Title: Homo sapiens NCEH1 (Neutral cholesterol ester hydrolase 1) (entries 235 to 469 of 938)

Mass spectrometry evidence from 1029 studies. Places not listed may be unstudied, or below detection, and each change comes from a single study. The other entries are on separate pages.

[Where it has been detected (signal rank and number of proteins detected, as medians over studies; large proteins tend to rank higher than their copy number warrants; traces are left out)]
• HUVEC: no. 1300 of 6000 (7 studies, 380 to 2300)
• A549 cells (Homo sapiens with Human adenovirus C serotype 5): no. 1300 of 5600 (1 study)
• SW620 cells: no. 1200 of 5000 (6 studies, 460 to 1700)
• interventricular septum: no. 1300 of 5400 (1 study)
• SeAx cells: no. 1000 of 3500 (1 study)
• SNU-C5 cells (Homo sapiens with Escherichia coli): no. 1600 of 9100 (1 study)
• SQ20B cells: no. 970 of 3200 (1 study)
• craniopharyngioma: no. 1000 of 3600 (1 study)
• PL45 cells: no. 860 of 2500 (1 study)
• NCI-H1568 cells: no. 1500 of 7200 (1 study)
• lung tumor: no. 1200 of 4700 (5 studies, 1100 to 2500)
• OPM-2 cells: no. 1600 of 8100 (1 study)
• bone marrow mesenchymal stem cells: no. 1300 of 5500 (2 studies, 890 to 1700)
• epithelium overlying fibroblastic foci: no. 870 of 2500 (1 study)
• brain microvascular endothelial cells: no. 1200 of 4900 (5 studies, 1100 to 1300)
• hCMEC/D3 cells: no. 1300 of 5500 (2 studies, 1200 to 1400)
• vertebra: no. 1300 of 5700 (1 study)
• H460 cells: no. 960 of 3000 (1 study)
• LX-2 cells: no. 1500 of 7300 (2 studies, 740 to 2300)
• kidney endothelial cells: no. 1600 of 8500 (1 study)
• TT cells: no. 1600 of 8100 (1 study)
• fibroblasts (Homo sapiens with Human betaherpesvirus 5): no. 1500 of 6900 (1 study)
• metastatic pancreatic ductal adenocarcinoma tumor: no. 1500 of 7000 (1 study)
• Huh7 cells (Homo sapiens with MERS coronavirus): no. 1500 of 6900 (1 study)
• SNU-C5 cells: no. 1600 of 8000 (1 study)
• circulating osteoprogenitor cells: no. 960 of 2900 (1 study)
• LPS141 cells: no. 1500 of 6600 (1 study)
• LS180 cells: no. 1900 of 11000 (1 study)
• pleura: no. 1300 of 5500 (1 study)
• pancreatic cancer cell lines: no. 1100 of 3500 (1 study)
• heart left ventricle: no. 1000 of 3100 (5 studies, 570 to 1600)
• limbal epithelial stem cells: no. 1200 of 4100 (1 study)
• osteoblasts: no. 1500 of 7100 (1 study)
• HepAD38 cells: no. 1200 of 4400 (1 study)
• NCH82 cells: no. 940 of 2600 (1 study)
• HepG2 cells: no. 1400 of 6000 (20 studies, middle half 990 to 1700)
• Hs 766T cells: no. 910 of 2400 (2 studies, 680 to 1100)
• blood outgrowth endothelial cells: no. 1700 of 8300 (1 study)
• granulosa cells: no. 1200 of 4000 (4 studies, 820 to 1200)
• cancer-associated fibroblasts: no. 1500 of 6700 (2 studies, 1500 to 1600)
• MKN cells: no. 880 of 2200 (1 study)
• cardiac endothelial cells: no. 1700 of 8400 (1 study)
• brain endothelial cells: no. 1700 of 8500 (1 study)
• SK-BR-3 cells: no. 1400 of 5600 (3 studies, 700 to 3200)
• SK-MEL-147 cells: no. 1700 of 8000 (1 study)
• liver endothelial cells: no. 1700 of 8400 (1 study)
• NCI-H23 cells: no. 1400 of 5400 (2 studies, 1300 to 1400)
• NCI-H1650 cells: no. 1100 of 3300 (1 study)
• lung endothelial cells: no. 1800 of 8500 (1 study)
• meibomian gland carcinoma cells: no. 1200 of 3800 (1 study)
• JSQ-3 cells: no. 1100 of 3300 (1 study)
• aortic endothelial cells: no. 1500 of 6100 (2 studies, 1500 to 1600)
• pancreatic tumor: no. 1400 of 5100 (4 studies, 1300 to 2700)
• SW1463 cells: no. 1800 of 8600 (1 study)
• cardiac microtissue: no. 1100 of 3300 (1 study)
• CD8+ T cells: no. 1100 of 2900 (1 study)
• trophectoderm-like cells: no. 1800 of 8600 (1 study)
• ovarian clear cell carcinoma cells: no. 1600 of 6100 (1 study)
• SiHa cells (Homo sapiens with Human papillomavirus type 16): no. 1200 of 3900 (1 study)
• PSN1 cells: no. 1900 of 8900 (1 study)
• NCI-H292 cells: no. 900 of 2000 (1 study)
• mesenchymal stem cells: no. 1400 of 5100 (4 studies, 920 to 2700)
• cerebellum: no. 1200 of 3700 (5 studies, 580 to 1700)
• NCI-H838 cells: no. 1100 of 3100 (1 study)
• RMG-1 cells: no. 1000 of 2500 (1 study)
• Huh7 cells (Homo sapiens with SARS coronavirus): no. 1600 of 6500 (1 study)
• A549-ACE2 cells (Homo sapiens with Severe acute respiratory syndrome-related coronavirus): no. 1500 of 5700 (1 study)
• Purkinje cells: no. 1200 of 3400 (1 study)
• EBC-1 cells: no. 1500 of 5000 (2 studies, 1000 to 1900)
• QH cells: no. 1200 of 3500 (1 study)
• brainstem: no. 1300 of 4000 (1 study)
• intermediate monocytes: no. 1300 of 4100 (1 study)
• A549-ACE2 cells (Homo sapiens with Severe acute respiratory syndrome coronavirus 2): no. 1600 of 6000 (2 studies)
• gastric tumor tissue: no. 800 of 1500 (1 study)
• A549-ACE2 cells: no. 1600 of 6000 (2 studies, 1600 to 1700)
• Hep3B2.1-7 cells: no. 1700 of 6600 (1 study)
• OKF6/TERT1 cells: no. 1400 of 4100 (1 study)
• liver sinusoidal endothelial cells: no. 1800 of 6800 (1 study)
• white matter: no. 1300 of 3600 (3 studies, 970 to 1700)
• LP-1 cells: no. 1900 of 8100 (1 study)
• bone marrow mesenchymal stromal cells: no. 1500 of 4800 (2 studies, 910 to 2100)
• HFF cells infected with parasites (Toxoplasma gondii with Homo sapiens): no. 1400 of 4000 (1 study)
• ECRF24 cells: no. 1200 of 3300 (1 study)
• occipital artery: no. 1400 of 4200 (1 study)
• DLD-1 cells: no. 1400 of 4200 (8 studies, middle half 1300 to 1900)
• BT-474 cells: no. 1900 of 7700 (2 studies, 1500 to 2300)
• BxPC-3 cells: no. 1300 of 3300 (3 studies, 930 to 1300)
• RCC4 cells: no. 1700 of 6300 (1 study)
• soleus muscle: no. 1300 of 3600 (1 study)
• temporal artery: no. 1400 of 4200 (1 study)
• prostate cancer cells: no. 2000 of 8400 (2 studies, 540 to 3500)
• MCF7-TR cells: no. 1200 of 3100 (1 study)
• skeletal muscle: no. 1400 of 4200 (5 studies, 560 to 1900)
• HFFF-TERT fibroblasts (Homo sapiens with Vaccinia virus): no. 1800 of 6900 (2 studies, 970 to 2700)
• KM12SM cells: no. 1800 of 6700 (1 study)
• naive pluripotent stem cells: no. 1500 of 4300 (1 study)
• bronchial epithelial cells (Homo sapiens with Severe acute respiratory syndrome coronavirus 2): no. 1600 of 5400 (1 study)
• SW480 and SW620 cells: no. 1400 of 3700 (1 study)
• myoblasts (Homo sapiens with Zika virus): no. 1300 of 3300 (1 study)
• high-grade glioma: no. 1500 of 4600 (1 study)
• pancreatic islets: no. 1600 of 4700 (3 studies, 920 to 1800)
• C3A cells: no. 1300 of 3400 (1 study)
• MCF10A cells: no. 1800 of 6300 (7 studies, 1500 to 2600)
• kidney: no. 1400 of 3900 (5 studies, 900 to 2700)
• intracellular in epithelial cells (Pseudomonas aeruginosa with Homo sapiens): no. 1500 of 4200 (1 study)
• pancreatic ductal adenocarcinoma xenograft (Homo sapiens with Mus musculus): no. 1200 of 2800 (1 study)
• tonsil: no. 1400 of 3600 (2 studies, 1300 to 1500)
• HK-2 cells (Homo sapiens with Severe acute respiratory syndrome coronavirus 2): no. 1500 of 4300 (1 study)
• kidney tubules: no. 1600 of 5000 (1 study)
• monocytes: no. 1300 of 3400 (2 studies, 710 to 2000)
• left atrium: no. 1700 of 5300 (1 study)
• HT-29 cells: no. 2000 of 7100 (6 studies, 980 to 2300)
• breast tumor: no. 1600 of 4700 (4 studies, 1300 to 3000)
• neuroepithelial stem cells: no. 1300 of 3200 (1 study)
• KM12 cells: no. 1700 of 5500 (2 studies, 1400 to 2100)
• HFFF-TERT fibroblasts: no. 1900 of 6900 (2 studies, 1100 to 2800)
• enteroids: no. 1900 of 6300 (1 study)
• epithelial cells: no. 1200 of 2900 (1 study)
• kidney tubulointerstitium: no. 1900 of 6800 (1 study)
• HFFF2 cells (Homo sapiens with Human betaherpesvirus 5): no. 1900 of 6800 (1 study)
• NCM460 cells: no. 860 of 1300 (1 study)
• chorionic villi: no. 920 of 1500 (1 study)
• lung alveoli: no. 970 of 1700 (1 study)
• SUM159PT cells: no. 1800 of 5600 (5 studies, 1500 to 3300)
• pancreatic ductal adenocarcinoma cells: no. 900 of 1400 (1 study)
• pancreas: no. 1900 of 6300 (2 studies, 1200 to 2600)
• lung: no. 1400 of 3200 (10 studies, middle half 1100 to 1800)
• vertebra bone marrow: no. 1800 of 5400 (1 study)
• Huh7 cells (Homo sapiens with Dengue virus): no. 1000 of 1800 (1 study)
• N/TERT keratinocytes: no. 1600 of 4700 (1 study)
• breast cell lines: no. 1200 of 2300 (1 study)
• intervertebral disc (Homo sapiens with Mycobacterium tuberculosis): no. 890 of 1400 (1 study)
• bronchial epithelial cells: no. 1600 of 4600 (2 studies, 1300 to 1900)
• coronary artery smooth muscle cells: no. 1500 of 3600 (2 studies, 1400 to 1500)
• osteosarcoma cells: no. 2000 of 7100 (1 study)
• THP-1 macrophages: no. 1700 of 4800 (8 studies, middle half 1000 to 2500)
• myospheres: no. 1200 of 2500 (1 study)
• hTERT-BJ-5ta fibroblasts: no. 1200 of 2300 (1 study)
• myotubes: no. 1200 of 2500 (3 studies, 930 to 1400)
• oral squamous cell carcinoma: no. 1600 of 4600 (1 study)
• LNCaP AI cells: no. 2000 of 6700 (1 study)
• C-28/I2 cells: no. 1500 of 3800 (1 study)
• right atrium: no. 1800 of 5200 (2 studies, 1700 to 1900)
• CD8+ CAR-T cells: no. 2000 of 6400 (1 study)
• sensorimotor cortex: no. 1400 of 3200 (1 study)
• OECM-1 cells: no. 2000 of 6700 (1 study)
• exocrine pancreas parenchyma: no. 1900 of 5900 (1 study)
• bronchial epithelial cells (Homo sapiens with Severe acute respiratory syndrome-related coronavirus): no. 1800 of 5400 (1 study)
• WM239A cells: no. 2100 of 7200 (1 study)
• monocyte-derived dendritic cells: no. 1200 of 2100 (1 study)
• LS174T cells: no. 1700 of 4700 (2 studies, 1300 to 2100)
• SW480 cells: no. 2100 of 6900 (7 studies, 530 to 2500)
• kidney cortex: no. 1700 of 4600 (2 studies, 1700 to 1800)
• skin: no. 1900 of 5400 (1 study)
• KM12L4a cells: no. 1900 of 5600 (1 study)
• A549 cells (Homo sapiens with Severe acute respiratory syndrome coronavirus 2): no. 1600 of 4100 (4 studies, 830 to 2000)
• middle temporal gyrus: no. 1500 of 3200 (1 study)
• colorectal cancer organoids: no. 2000 of 6200 (3 studies, 1300 to 2200)
• colorectal tumor: no. 1600 of 4000 (5 studies, 1600 to 2000)
• AC16 cells (Homo sapiens with Severe acute respiratory syndrome coronavirus 2): no. 1700 of 4400 (1 study)
• WPMY-1 cells: no. 1400 of 3100 (1 study)
• OVSAHO cells: no. 1800 of 5000 (1 study)
• A2780 cells: no. 1800 of 4900 (1 study)
• hippocampal graft (Homo sapiens with Mus musculus): no. 2300 of 7600 (1 study)
• Huh7 cells (Homo sapiens with Zika virus): no. 1100 of 1800 (1 study)
• adrenal medulla: no. 1300 of 2400 (1 study)
• keratinocytes: no. 1700 of 4100 (6 studies, 1200 to 2100)
• rectal cancer: no. 1700 of 4000 (1 study)
• myoblasts: no. 1400 of 2700 (2 studies, 1200 to 1500)
• fibroblasts (Homo sapiens with human cytomegalovirus): no. 2100 of 6600 (1 study)
• SCaBER cells: no. 2000 of 5400 (1 study)
• muscle-tendon tissue: no. 1500 of 3000 (1 study)
• skin tumor: no. 2200 of 6500 (1 study)
• Huh7 cells (Homo sapiens with Poliovirus): no. 1100 of 1800 (1 study)
• MDA-MB-468 cells: no. 2000 of 5600 (5 studies, 1000 to 2400)
• melanoma tumor: no. 1400 of 2700 (1 study)
• HaCaT cells: no. 2300 of 7100 (4 studies, 960 to 3200)
• pancreatic stroma: no. 2000 of 5300 (1 study)
• colon goblet cells: no. 2300 of 6800 (1 study)
• skeletal muscle myotubes: no. 1600 of 3400 (2 studies, 1500 to 1700)
• amygdala: no. 1100 of 1700 (1 study)
• giant cell tumor of bone cells: no. 2300 of 7000 (1 study)
• colon mucosa: no. 1800 of 4200 (3 studies, 1700 to 2100)
• HFFF2 cells: no. 2300 of 6700 (1 study)
• type 1 skeletal muscle fibers: no. 1200 of 1900 (1 study)
• Ishikawa cells: no. 2100 of 5400 (2 studies, 1100 to 3000)
• right atrial appendage: no. 1800 of 3900 (1 study)
• Huh7 cells (Homo sapiens with Severe acute respiratory syndrome coronavirus 2): no. 2200 of 5900 (2 studies, 1600 to 2700)
• nasal mucosa: no. 1800 of 4000 (1 study)
• SK-N-SH cells (Homo sapiens with West Nile virus): no. 1600 of 3200 (1 study)
• colon organoids: no. 2100 of 5400 (2 studies, 1400 to 2800)
• SK-MEL-2 cells: no. 2300 of 6600 (1 study)
• A375R cells: no. 2100 of 5600 (1 study)
• mesangial cells: no. 2400 of 6800 (1 study)
• OMM2.3 cells: no. 1600 of 3300 (1 study)
• head and neck squamous cell carcinoma tumor: no. 2800 of 9200 (1 study)
• RH36 cells: no. 1900 of 4300 (1 study)
• CD4+ CAR-T cells: no. 2100 of 5100 (1 study)
• mural thrombus: no. 1200 of 1700 (1 study)
• cytotrophoblast progenitor cells: no. 1600 of 2900 (1 study)
• synovial fibroblasts: no. 2200 of 6000 (1 study)
• transplanted colon organoids: no. 2000 of 4700 (1 study)
• NCI-H929 cells: no. 2700 of 8500 (1 study)
• MDA-MB-415 cells: no. 1800 of 4000 (1 study)
• type 2 skeletal muscle fibers: no. 1300 of 1900 (1 study)
• T47D cells: no. 2200 of 5600 (5 studies, 1500 to 2400)
• HCT116 cells: no. 2200 of 5900 (26 studies, middle half 1700 to 2600)
• 1411H cells: no. 1300 of 2100 (1 study)
• iris: no. 1500 of 2800 (1 study)
• ovarian tumor: no. 2500 of 7300 (3 studies, 2200 to 2500)
• SK-N-SH cells (Homo sapiens with Japanese encephalitis virus): no. 1700 of 3200 (1 study)
• lung adenocarcinoma cells: no. 2500 of 7100 (2 studies, 2400 to 2500)
• endometrium: no. 1900 of 4000 (1 study)
• fibroblasts (Homo sapiens with Murine respirovirus): no. 2500 of 7300 (1 study)
• RD cells: no. 2600 of 7700 (2 studies, 2200 to 3100)
• exocrine pancreas: no. 2300 of 5800 (2 studies, 1500 to 3100)
• bone marrow plasma cells: no. 1600 of 2800 (1 study)
• thoracic aorta: no. 2500 of 6800 (1 study)
• iPSC-derived astrocytes (Homo sapiens with JC polyomavirus): no. 2600 of 7600 (1 study)
• 1BR3-hTERT cells: no. 2600 of 7400 (1 study)
• olfactory bulb: no. 1700 of 3300 (1 study)
• AML blasts: no. 2300 of 5800 (2 studies, 2200 to 2400)
• foreskin fibroblasts: no. 1700 of 3000 (3 studies, 1400 to 1700)
• leukemic stem/progenitor cells: no. 2700 of 7800 (1 study)
• intestinal epithelial cell monolayers: no. 2200 of 5500 (1 study)
• COR-L24 cells: no. 2800 of 8500 (1 study)
• HBEC3-KT cells: no. 2100 of 4600 (1 study)
• 293T cells: no. 2700 of 7600 (1 study)
• Caco-2 cells (Homo sapiens with Severe acute respiratory syndrome coronavirus 2): no. 2200 of 5200 (3 studies, 1600 to 2800)
• SK-N-SH cells: no. 1800 of 3300 (1 study)
• medulla oblongata: no. 1700 of 2900 (1 study)
• 22Rv1 cells: no. 2300 of 5500 (4 studies, 1100 to 3300)
• 293T cells (Homo sapiens with Severe acute respiratory syndrome coronavirus 2): no. 2700 of 7600 (1 study)
• thrombus: no. 1500 of 2300 (1 study)
• dorsolateral prefrontal cortex: no. 1700 of 2800 (1 study)